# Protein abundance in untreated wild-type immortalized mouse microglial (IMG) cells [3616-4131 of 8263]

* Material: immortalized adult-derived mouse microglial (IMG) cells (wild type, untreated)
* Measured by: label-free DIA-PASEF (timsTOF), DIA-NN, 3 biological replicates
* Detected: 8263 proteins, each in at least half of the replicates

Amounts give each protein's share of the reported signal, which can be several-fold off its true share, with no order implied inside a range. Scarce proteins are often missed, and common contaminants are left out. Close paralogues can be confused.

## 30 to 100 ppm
2310022A10Rik; 5730455P16Rik; A430005L14Rik; Aak1; Aasdhppt; Abca3; Abcb8; Abcg2; Abi3; Abt1; Acad11; Acot8; Acsf3; Actr10; Adam9; Adat2; Adgb; Agap3; Ahcyl2; Ak4; Akt1s1.
Alkbh8; Amfr; Anapc5; Ankh; Ankib1; Ankle2; Ankrd13a; Ap4m1; Apaf1; Aph1a; Apobec1; Apobec3; Appbp2; Araf; Arfgef2; Arfrp1; Arhgap15; Arid1b; Arr3; Asf1a; Aspm.
Aspscr1; Atad2; Atad2b; Atf7ip; Atg13; Atg16l1; Atp13a3; Atp5pf; Atp7a; Baiap2; Bcas2; Bckdhb; Bles03; Bmp2k; Bnip1; Bpnt2; Brd8; Bst2; Bud23; Cab39l; Cachd1.
Camk2g; Cars2; Ccnb1; Ccnk; Cdc42bpb; Cdca7l; Cdca8; Cdk12; Cdk18; Cdk5rap2; Cdk7; Cdkn2aip; Cebpa; Cep131; Cfp; Cgas; Champ1; Chmp3; Ciz1; Cks1b; Clcc1.
Clcn7; Clec12a; Clec4e; Clec7a; Clk4; Cln6; Cnot10; Cnot2; Cnot3; Cnot7; Cnp; Cog1; Cog2; Cog4; Cog7; Coq3; Coq5; Cox7a2l; Crk; Crnkl1; Crot.
Cryl1; Cryzl1; Cth; Cul4a; Cxxc1; Cyp4v2; Dcp1a; Dgcr8; Diaph2; Dicer1; Dido1; Dnah8; Dnajb6; Dock7; Dok2; Dpcd; Dph1; Dph5; Dpy19l1; Dus2; Echdc3.
Eef1akmt1; Ehbp1l1; Ei24; Eif1ad; Eif4e2; Eif4g3; Elp4; Entpd1; Epm2aip1; Esyt2; Exoc2; Exog; Ext2; Eya3; Faim; Fam185a; Fam76a; Fastkd2; Fbxo4; Fbxo42; Fcgr2.
Fcgr3; Fcho2; Fgd3; Fig4; Fis1; Flad1; Fli1; Fntb; Fra10ac1; Frmd8; Ftsj1; Fyttd1; Galns; Galnt6; Gatad2b; Gatb; Gatd1; Gdap2; Gdi1; Gdpd1; Gemin6.
Gga2; Ggh; Gipc1; Git2; Gnl3l; Golt1b; Gosr2; Gpn3; Gpr108; Gsap; Gss; Gtf2h2; Gtf2h4; Gtf3c3; Guf1; H1-0; H2bc21; Hacl1; Hars2; Heatr5b; Helz2.
Herc2; Hgh1; Hgsnat; Hltf; Hmox1; Hsdl1; Hsf1; Hspa13; Htt; Hus1; Hypk; Iah1; Ier3ip1; Ifi47; Igsf8; Il18; Ing3; Ino80; Inpp5b; Ints1; Ipo8.
Iqgap3; Irag2; Irak4; Irf2bpl; Irf3; Irf5; Isca2; Isoc2a; Kbtbd4; Kctd12b; Kdm2a; Kdm3b; Kin; Klc2; Lancl2; Lats1; Ldlr; Leng8; Lipi; Lmf2; Lnpk.
Lonp2; Lpcat2; Lrch3; Lrrc14; Lrrc25; Lrrc7; Lxn; Lyst; Mad1l1; Maged1; Malt1; Map1lc3b; Map7d1; Mapkapk3; Marchf5; Mbd4; Mboat7; Mcm3ap; Mcrs1; Mecp2; Med1.
Med17; Med20; Mepce; Mettl5; Micos13; Mid1ip1; Milr1; Mindy3; Mios; Mlf2; Mlkl; Mlst8; Mocs3; Morc2a; Mprip; Mpst; Mrm3; Mrpl10; Mrpl21; Mrpl33; Mrpl38.
Mrps18b; Mrps21; Mrrf; Msl3; Mtmr3; Mtr; Myh14; Myl10; Myo1b; Myo1d; Naa12; Naip2; Napsa; Nbas; Ncapd3; Nck1; Ncor1; Ndufa1; Ndufa11; Ndufa6; Ndufaf7.
Ndufb10; Ndufb11; Ndufb8; Nedd1; Nek6; Nelfcd; Nelfe; Nfatc2ip; Nfrkb; Nipsnap1; Nkrf; Nktr; Nlrc5; Nmi; Nr2c2ap; Nrp1; Ntpcr; Nucks1; Nudt14; Nudt2; Nusap1.
Nxt1; Oas1a; Orc2; Orc3; Ormdl3; Os9; Otulinl; Oxnad1; Paip2b; Parp12; Parp3; Pcbd2; Pcnt; Pdia5; Pdk3; Pdlim7; Pdpk1; Pfdn5; Pfkfb3; Pfkm; Pgm2l1.
Pgrmc1; Phf10; Phip; Pias2; Pip4p2; Pip5k1c; Pkd2; Plbd2; Plekha1; Plekho1; Pls1; Pml; Pmm1; Pmvk; Pnpo; Pole; Polh; Polr1f; Polr1h; Polr2k; Pop4.
Ppfibp1; Ppic; Ppil2; Ppp1r10; Ppp1r12a; Ppp1r2; Ppp2r1b; Ppp2r5e; Prim1; Prkaa2; Prkab1; Prkaca; Prxl2a; Psmf1; Pstpip1; Ptcd2; Ptk2; Ptp4a1; Ptpre; Ptprj; Pttg1ip.
Pus3; Uncharacterized protein C11orf98 homolog (Q9D937); Qpctl; Qtrt2; Rab11fip5; Rabl6; Rad51ap1; Rasa3; Rbks; Rbm38; Rbmx; Rcc1l; Reep4; Ric8a; Rnf114; Rpe; Rps6kb1; Rsf1; Rtel1; Rwdd4; Saal1.
Sash1; Scap; Scarb2; Scrib; Scyl2; Sec16a; Sec24a; Selenbp1; Septin10; Serinc3; Serpinb8; Sgpp1; Sh2b2; Sh3glb1; Sil1; Sipa1; Sirt2; Slain2; Slc12a2; Slc12a7; Slc19a1.
Slc24a5; Slc25a17; Slc29a3; Slc2a6; Slc30a7; Slc33a1; Slc39a11; Slc39a6; Slc43a2; Slc7a6os; Slu7; Smg5; Smpd2; Smyd2; Snap23; Sntb2; Sos1; Sp110; Spp1; Spred1; Spryd4.
Sqle; Stard5; Sts; Stx5; Stxbp5; Sumf1; Surf1; Synrg; Taco1; Taf1; Taf5l; Tatdn1; Tax1bp1; Tbc1d22a; Tdrd3; Tdrd7; Tex264; Thada; Timm8a1; Tm9sf1; Tmed1.
Tmed3; Tnrc6a; Tollip; Top3b; Tp53bp1; Trappc1; Trappc12; Trappc13; Trappc2l; Trappc4; Trio; Trmt1l; Tubal3; Tubb2a; Tut4; Tyw1; Uba3; Ube2a; Ube2c; Ubxn1; Usp16.
Usp6nl; Vamp3; Vav3; Vma21; Vps13a; Vps33a; Vps36; Vps37b; Vps53; Vps72; Vrk3; Washc1; Wdfy2; Wdr7; Wdr89; Wipf1; Wipi2; Xpnpep3; Ylpm1; Ythdf1; Yy1.
Zcchc17; Zfp292; Zfp51; Zfp644; Zfpl1; Zfyve1; Zfyve19; Zmynd8; Znfx1; Zng1; Zrsr2; Zwilch.